# B4DRM3 – cDNA FLJ54492, highly similar to Eukaryotic translation initiation factor 4B, Homo sapiens

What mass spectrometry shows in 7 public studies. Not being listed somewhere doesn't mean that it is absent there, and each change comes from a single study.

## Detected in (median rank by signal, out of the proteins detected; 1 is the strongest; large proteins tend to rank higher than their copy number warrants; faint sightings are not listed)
T2 cells [no. 400 of 4700 (1 study)]
coronary artery smooth muscle cells [no. 940 of 3600 (2 studies, 920 to 970)]
gingival fibroblasts (Homo sapiens with Human alphaherpesvirus 1) [no. 1200 of 5200 (1 study)]
hTERT-BJ-5ta fibroblasts [no. 1100 of 2300 (1 study)]
liver microtissues [no. 910 of 1300 (1 study)]
craniopharyngioma [no. 2000 of 5300 (1 study)]